Title: Mus musculus Gnb1l – Guanine nucleotide-binding protein subunit beta-like protein 1

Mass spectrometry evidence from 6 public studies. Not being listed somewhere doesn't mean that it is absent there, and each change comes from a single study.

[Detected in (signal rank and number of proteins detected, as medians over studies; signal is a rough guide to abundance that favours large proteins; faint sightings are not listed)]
- testis — no. 3600 of 9500 (2 studies, 2700 to 4600)
- pluripotent stem cells — no. 3700 of 7000 (1 study)
- round spermatids — no. 4800 of 7000 (1 study)
- anterior presomitic mesoderm — no. 5200 of 7800 (1 study)
- posterior presomitic mesoderm — no. 5300 of 7800 (1 study)
- somites — no. 5300 of 7800 (1 study)

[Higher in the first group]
- early diplotene vs late pachytene spermatocytes, in sorted male germ cells from mouse testis: 1.6× (n=3)

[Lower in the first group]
- 4F mini-oocytes (day 21) vs in vivo fully grown oocytes, in oocyte-like cells (mini-oocytes) induced in culture from mouse embryonic stem cells vs fully grown oocytes collected from ovaries of mice: 1.8× (n=3)
- 8F mini-oocytes (day 21) vs in vivo fully grown oocytes, in oocyte-like cells (mini-oocytes) induced in culture from mouse embryonic stem cells vs fully grown oocytes collected from ovaries of mice: 2× (n=3)